**Trypanosoma cruzi Tc00.1047053509831.36 – Mitochondrial RNA binding protein 1, putative [Q4D0R4]**

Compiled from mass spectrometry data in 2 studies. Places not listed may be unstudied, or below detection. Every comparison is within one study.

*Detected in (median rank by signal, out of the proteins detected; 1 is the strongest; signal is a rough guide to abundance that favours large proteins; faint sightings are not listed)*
* epimastigotes  rank 290 of 7500 (1 study)
* amastigotes  rank 460 of 4700 (1 study)
* cultured cells  rank 350 of 1900 (1 study)
* trypomastigotes  rank 550 of 3400 (1 study)